## Mus musculus Krt5 Keratin, type II cytoskeletal 5

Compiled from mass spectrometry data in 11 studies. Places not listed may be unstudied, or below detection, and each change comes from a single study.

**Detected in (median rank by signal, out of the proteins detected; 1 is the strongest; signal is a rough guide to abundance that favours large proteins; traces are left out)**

cornea (Mus musculus with Homo sapiens)	rank 2 of 830 (1 study)
skin	rank 5 of 2700 (3 studies, 5 to 21)
cornea	rank 4 of 1000 (2 studies, 2 to 5)
back skin	rank 11 of 3600 (1 study)
forepaw	rank 12 of 3500 (1 study)
ear dermis	rank 12 of 2000 (1 study)
tear fluid	rank 14 of 1100 (1 study)
back skin dermis	rank 35 of 1900 (1 study)
saliva	rank 66 of 2700 (1 study)
oral lavage	rank 120 of 200 (1 study)

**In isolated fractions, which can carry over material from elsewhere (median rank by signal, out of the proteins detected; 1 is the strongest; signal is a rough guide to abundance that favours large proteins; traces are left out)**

keratinocytes, culture medium	rank 82 of 330 (1 study)

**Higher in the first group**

4 weeks vs 1 week of age, in brain of C57BL/6J mice: 2.6-fold (n=9)
RDEB vs wild type, 3-4 weeks old, in forepaws of mice: 1.6-fold (n=3)
4 weeks vs 1 week of age, in kidney of C57BL/6J mice: 1.7-fold (n=10)